**Protein abundance in wild-type mouse spinal cord at 14 months [1-203 of 3256]**

Spinal cord was dissected from 14-month-old wild-type mice of both sexes, the controls for a knock-in model of spinocerebellar ataxia type 2 in which endogenous ataxin-2 carries an expanded polyglutamine tract. Tissue was digested under denaturing conditions, and the peptides were fractionated and measured by label-free mass spectrometry.

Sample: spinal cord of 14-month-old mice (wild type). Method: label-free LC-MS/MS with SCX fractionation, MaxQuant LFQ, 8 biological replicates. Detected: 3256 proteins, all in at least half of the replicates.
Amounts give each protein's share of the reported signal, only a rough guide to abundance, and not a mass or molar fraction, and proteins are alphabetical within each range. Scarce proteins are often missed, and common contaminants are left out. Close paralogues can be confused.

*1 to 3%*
• Sodium/potassium-transporting ATPase subunit alpha-2 (Atp1a2) [Q6PIE5]
• 2',3'-cyclic-nucleotide 3'-phosphodiesterase (Cnp) [P16330]
• Myelin basic protein (Mbp) [A0A498WGS3]
• Neurofilament light polypeptide (Nefl) [P08551]
• Myelin proteolipid protein (Plp1) [P60202]

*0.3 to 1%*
• Actin, cytoplasmic 1 (Actb) [P60710]
• Fructose-bisphosphate aldolase A (Aldoa) [P05064]
• Fructose-bisphosphate aldolase C (Aldoc) [P05063]
• Amyloid beta precursor like protein 2 (Aplp2) [Q60709]
• Sodium/potassium-transporting ATPase subunit alpha-3 (Atp1a3) [Q6PIC6]
• Sodium/potassium-transporting ATPase subunit beta-1 (Atp1b1) [P14094]
• ATP synthase F(1) complex subunit alpha, mitochondrial (Atp5f1a) [Q03265]
• ATP synthase F(1) complex catalytic subunit beta, mitochondrial (Atp5f1b) [P56480]
• Calmodulin-3 (Calm3/Calm2/Calm1) [P0DP28]
• Cofilin-1 (Cfl1) [P18760]
• Creatine kinase B-type (Ckb) [Q04447]
• Acyl-CoA-binding protein (Dbi) [P31786]
• Dihydropyrimidinase-related protein 2 (Dpysl2) [O08553]
• Alpha-enolase (Eno1) [P17182]
• Gamma-enolase (Eno2) [P17183]
• Glyceraldehyde-3-phosphate dehydrogenase (Gapdh) [P16858]
• Glial fibrillary acidic protein (Gfap) [P03995]
• Glutamate dehydrogenase 1, mitochondrial (Glud1) [P26443]
• Aspartate aminotransferase, cytoplasmic (Got1) [P05201]
• Histone H2A type 2-C (H2ac20/Hist2h2aa1) [Q64523]
• Heat shock cognate 71 kDa protein (Hspa8) [P63017]
• Alpha-internexin (Ina) [P46660]
• L-lactate dehydrogenase B chain (Ldhb) [P16125]
• Malate dehydrogenase, cytoplasmic (Mdh1) [P14152]
• Malate dehydrogenase, mitochondrial (Mdh2) [P08249]
• Myelin protein P0 (Mpz) [A0A5F8MPM4]
• Neurofilament heavy polypeptide (Nefh) [P19246]
• Neurofilament medium polypeptide (Nefm) [P08553]
• Phosphoglycerate mutase 1 (Pgam1) [Q9DBJ1]
• Ubiquitin-ribosomal protein eS31 fusion protein (Rps27a/Uba52/Ubb/…) [P62983]
• Solute carrier family 25 member 3 (Slc25a3) [Q8VEM8]
• ADP/ATP translocase 1 (Slc25a4) [P48962]
• Syntaxin-binding protein 1 (Stxbp1) [O08599]
• Thymosin beta-4 (Tmsb4x) [P20065]
• Tubulin alpha-1B chain (Tuba1b) [P05213]
• Tubulin beta-2A chain (Tubb2a) [Q7TMM9]
• Tubulin beta-3 chain (Tubb3) [Q9ERD7]
• Tubulin beta-4B chain (Tubb4b) [P68372]
• Ubiquitin carboxyl-terminal hydrolase isozyme L1 (Uchl1) [Q9R0P9]
• Non-selective voltage-gated ion channel VDAC1 (Vdac1) [Q60932]
• 14-3-3 protein gamma (Ywhag) [P61982]
• 14-3-3 protein zeta/delta (Ywhaz) [P63101]

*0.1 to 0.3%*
• Acetyl-CoA carboxylase 1 (Acaca) [Q5SWU9]
• Acetyl-CoA acetyltransferase, mitochondrial (Acat1) [Q8QZT1]
• Aconitate hydratase, mitochondrial (Aco2) [Q99KI0]
• Annexin A5 (Anxa5) [P48036]
• Rho GDP-dissociation inhibitor 1 (Arhgdia) [Q99PT1]
• Sodium/potassium-transporting ATPase subunit alpha-1 (Atp1a1) [Q8VDN2]
• Sodium/potassium-transporting ATPase subunit beta-2 (Atp1b2) [P14231]
• Calcium-transporting ATPase (Atp2b2) [S4R1C4]
• ATP synthase F(1) complex subunit gamma, mitochondrial (Atp5f1c) [Q91VR2]
• ATP synthase F(1) complex subunit delta, mitochondrial (Atp5f1d) [Q9D3D9]
• ATP synthase peripheral stalk subunit d, mitochondrial (Atp5pd) [Q9DCX2]
• ATP synthase peripheral stalk subunit OSCP, mitochondrial (Atp5po) [Q9DB20]
• V-type proton ATPase catalytic subunit A (Atp6v1a) [P50516]
• V-type proton ATPase subunit B, brain isoform (Atp6v1b2) [P62814]
• Brain acid soluble protein 1 (Basp1) [Q91XV3]
• Myc box-dependent-interacting protein 1 (Bin1) [O08539]
• Carbonic anhydrase 2 (Ca2) [P00920]
• Calretinin (Calb2) [Q08331]
• Creatine kinase U-type, mitochondrial (Ckmt1) [P30275]
• Claudin-11 (Cldn11) [Q60771]
• Clathrin heavy chain 1 (Cltc) [Q68FD5]
• Cytochrome c oxidase subunit 4 isoform 1, mitochondrial (Cox4i1) [P19783]
• Cytochrome c oxidase subunit 5A, mitochondrial (Cox5a) [P12787]
• Cytochrome c oxidase subunit 5B, mitochondrial (Cox5b) [P19536]
• Cytochrome c oxidase subunit 6B1 (Cox6b1) [P56391]
• Citrate synthase, mitochondrial (Cs) [Q9CZU6]
• Exportin-2 (Cse1l) [Q9ERK4]
• Cysteine and glycine-rich protein 1 (Csrp1) [P97315]
• Cytochrome c1, heme protein, mitochondrial (Cyc1) [Q9D0M3]
• Cytochrome c, somatic (Cycs) [P62897]
• N(G),N(G)-dimethylarginine dimethylaminohydrolase 1 (Ddah1) [Q9CWS0]
• Disks large homolog 3 (Dlg3) [P70175]
• Dynamin-1 (Dnm1) [A0A0J9YUN4]
• Cytoplasmic dynein 1 heavy chain 1 (Dync1h1) [Q9JHU4]
• Dynein light chain 2, cytoplasmic (Dynll2) [Q9D0M5]
• Elongation factor 1-alpha 1 (Eef1a1) [P10126]
• Erythrocyte membrane protein band 4.1 like 3 (Epb41l3) [A0A5F8MPE1]
• Fumarate hydratase, mitochondrial (Fh) [P97807]
• Peptidyl-prolyl cis-trans isomerase FKBP1A (Fkbp1a) [P26883]
• Ferritin heavy chain (Fth1) [P09528]
• Neuromodulin (Gap43) [P06837]
• Rab GDP dissociation inhibitor alpha (Gdi1) [P50396]
• Glutamine synthetase (Glul) [P15105]
• Guanine nucleotide-binding protein G(i) subunit alpha-2 (Gnai2) [P08752]
• Guanine nucleotide-binding protein G(o) subunit alpha (Gnao1) [P18872]
• Guanine nucleotide-binding protein G(I)/G(S)/G(T) subunit beta-1 (Gnb1) [P62874]
• Aspartate aminotransferase, mitochondrial (Got2) [P05202]
• Glucose-6-phosphate isomerase (Gpi) [P06745]
• Glutathione S-transferase Mu 1 (Gstm1) [P10649]
• Histone H1.4 (H1-4) [P43274]
• Histone H2B type 1-C/E/G (H2bc4/H2bc18/H2bc9/…) [Q6ZWY9]
• Histone H3.3C (H3-5/H3-3a) [P02301]
• Histone H4 (H4c1) [P62806]
• Hexokinase-1 (Hk1) [P17710]
• Heat shock protein HSP 90-alpha (Hsp90aa1) [P07901]
• Heat shock protein HSP 90-beta (Hsp90ab1) [P11499]
• 60 kDa heat shock protein, mitochondrial (Hspd1) [P63038]
• Isocitrate dehydrogenase [NAD] subunit alpha, mitochondrial (Idh3a) [Q9D6R2]
• Microtubule-associated protein 1A (Map1a) [Q9QYR6]
• Microtubule-associated protein 1B (Map1b) [P14873]
• Microtubule-associated protein 2 (Map2) [P20357]
• Microtubule-associated protein 6 (Map6) [Q7TSJ2]
• Microtubule-associated protein tau (Mapt) [P10637]
• Myelin-oligodendrocyte glycoprotein (Mog) [Q61885]
• Neural cell adhesion molecule 1 (Ncam1) [A0A0A6YY91]
• Protein NDRG1 (Ndrg1) [Q62433]
• Protein NDRG2 (Ndrg2) [Q9QYG0]
• Nucleoside diphosphate kinase B (Nme2) [Q01768]
• Vesicle-fusing ATPase (Nsf) [P46460]
• ProSAAS (Pcsk1n) [Q9QXV0]
• Pyruvate dehydrogenase E1 component subunit beta, mitochondrial (Pdhb) [Q9D051]
• Phosphatidylethanolamine-binding protein 1 (Pebp1) [P70296]
• Profilin-2 (Pfn2) [Q9JJV2]
• Phosphoglycerate kinase 1 (Pgk1) [P09411]
• Pyruvate kinase PKM (Pkm) [P52480]
• Peptidyl-prolyl cis-trans isomerase A (Ppia) [P17742]
• Peroxiredoxin-1 (Prdx1) [P35700]
• Peroxiredoxin-2 (Prdx2) [Q61171]
• Peroxiredoxin-5, mitochondrial (Prdx5) [P99029]
• Peroxiredoxin-6 (Prdx6) [Q6GT24]
• Parvalbumin alpha (Pvalb) [P32848]
• Dihydropteridine reductase (Qdpr) [Q8BVI4]
• Ras-related protein Rab-3A (Rab3a) [P63011]
• Ras-related protein Rap-1A (Rap1a) [P62835]
• Septin-7 (Septin7) [O55131]
• Endophilin-A1 (Sh3gl2) [Q62420]
• NAD-dependent protein deacetylase sirtuin-2 (Sirt2) [Q8VDQ8]
• Excitatory amino acid transporter 2 (Slc1a2) [P43006]
• ADP/ATP translocase 2 (Slc25a5) [P51881]
• Sodium- and chloride-dependent GABA transporter 1 (Slc6a1) [P31648]
• Sodium- and chloride-dependent GABA transporter 3 (Slc6a11) [P31650]
• Synaptosomal-associated protein 25 (Snap25) [P60879]
• Beta-synuclein (Sncb) [Q91ZZ3]
• Gamma-synuclein (Sncg) [Q9Z0F7]
• Superoxide dismutase [Cu-Zn] (Sod1) [P08228]
• Spectrin alpha chain, non-erythrocytic 1 (Sptan1) [A3KGU9]
• Spectrin beta chain, non-erythrocytic 1 (Sptbn1) [Q62261]
• Syntaxin-1B (Stx1b) [P61264]
• Succinate--CoA ligase [ADP/GDP-forming] subunit alpha, mitochondrial (Suclg1) [Q9WUM5]
• Synapsin-1 (Syn1) [O88935]
• Transgelin-3 (Tagln3) [Q9R1Q8]
• Thy-1 membrane glycoprotein (Thy1) [P01831]
• Triosephosphate isomerase (Tpi1) [P17751]
• Tubulin polymerization-promoting protein (Tppp) [Q7TQD2]
• Tubulin polymerization-promoting protein family member 3 (Tppp3) [Q9CRB6]
• Tubulin alpha-4A chain (Tuba4a) [P68368]
• Tubulin beta-4A chain (Tubb4a) [Q9D6F9]
• Tubulin beta-5 chain (Tubb5) [P99024]
• Tubulin beta-6 chain (Tubb6) [Q922F4]
• Cytochrome b-c1 complex subunit 2, mitochondrial (Uqcrc2) [Q9DB77]
• Cytochrome b-c1 complex subunit Rieske, mitochondrial (Uqcrfs1) [Q9CR68]
• Utrophin (Utrn) [E9Q6R7]
• Transitional endoplasmic reticulum ATPase (Vcp) [Q01853]
• Non-selective voltage-gated ion channel VDAC2 (Vdac2) [Q60930]
• Non-selective voltage-gated ion channel VDAC3 (Vdac3) [Q60931]
• Vimentin (Vim) [P20152]
• Visinin-like protein 1 (Vsnl1) [P62761]
• 14-3-3 protein beta/alpha (Ywhab) [Q9CQV8]
• 14-3-3 protein epsilon (Ywhae) [P62259]
• 14-3-3 protein eta (Ywhah) [P68510]
• 14-3-3 protein theta (Ywhaq) [P68254]

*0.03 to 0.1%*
• 4-aminobutyrate aminotransferase, mitochondrial (Abat) [P61922]
• ATP synthase F(0) complex subunit e, mitochondrial (Atp5me) [Q06185]
• V-type proton ATPase subunit G 2 (Atp6v1g2) [Q9WTT4]
• calcium/calmodulin-dependent protein kinase (Camk2b) [Q5SVJ0]
• Calpain small subunit 1 (Capns1) [O88456]
• Cytochrome c oxidase subunit 6A1, mitochondrial (Cox6a1) [P43024]
• Complexin-1 (Cplx1) [P63040]
• Dihydrolipoyllysine-residue acetyltransferase component of pyruvate dehydrogenase complex, mitochondrial (Dlat) [Q8BMF4]
• Dihydrolipoyl dehydrogenase, mitochondrial (Dld) [O08749]
• Elongation factor 1-alpha 2 (Eef1a2) [P62631]
• Ermin (Ermn) [Q5EBJ4]
• Glutathione S-transferase P 1 (Gstp1) [P19157]
• Heat shock 70 kDa protein 12A (Hspa12a) [Q8K0U4]
• 10 kDa heat shock protein, mitochondrial (Hspe1) [Q64433]
• Myelin-associated glycoprotein (Mag) [P20917]
• Cytochrome c oxidase subunit 2 (Mtco2) [P00405]
• Cytochrome c oxidase subunit NDUFA4 (Ndufa4) [Q62425]
• Neurofascin (Nfasc) [A0A087WPX3]
• Platelet-activating factor acetylhydrolase IB subunit beta (Pafah1b1) [P63005]
• Protein disulfide-isomerase A3 (Pdia3) [P27773]
• D-3-phosphoglycerate dehydrogenase (Phgdh) [Q61753]
• Protein phosphatase 3 catalytic subunit alpha (Ppp3ca) [P63328]
• Peroxiredoxin-4 (Prdx4) [O08807]
• Prosaposin (Psap) [Q61207]
• 2-iminobutanoate/2-iminopropanoate deaminase (Rida) [P52760]
• Succinate dehydrogenase [ubiquinone] flavoprotein subunit, mitochondrial (Sdha) [Q8K2B3]
• Alpha-1-antitrypsin 1-4 (Serpina1d) [Q00897]
• Stress-induced-phosphoprotein 1 (Stip1) [Q60864]
• Succinate--CoA ligase [ADP-forming] subunit beta, mitochondrial (Sucla2) [Q9Z2I9]
• Synaptotagmin (Syt2) [A0A0R4J2C2]
• Transketolase (Tkt) [P40142]
• Thymosin beta-10 (Tmsb10) [Q6ZWY8]
• Ubiquitin-like modifier-activating enzyme 1 (Uba1) [Q02053]
• Ubiquitin-conjugating enzyme E2 N (Ube2n) [P61089]
• Cytochrome b-c1 complex subunit 1, mitochondrial (Uqcrc1) [Q9CZ13]

The spinal cord's large white matter shows in the high ranks of the myelin proteins MBP, PLP1 and CNP and of the three neurofilament subunits, with GFAP marking astrocytes. Myelin protein P0 is a peripheral myelin component and most likely comes from nerve roots attached during dissection.